HIBADH 3-hydroxyisobutyrate dehydrogenase in Felis catus

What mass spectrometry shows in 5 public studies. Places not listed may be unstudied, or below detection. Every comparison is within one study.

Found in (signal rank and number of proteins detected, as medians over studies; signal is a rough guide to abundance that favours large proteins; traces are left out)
- oocytes; no. 130 of 3200 (1 study)
- renal medulla; no. 200 of 2400 (1 study)
- renal cortex; no. 290 of 2600 (1 study)
- skeletal muscle; no. 320 of 2100 (1 study)
- heart; no. 170 of 530 (1 study)
- brain; no. 760 of 1300 (1 study)
- connective tissue; no. 1200 of 1800 (1 study)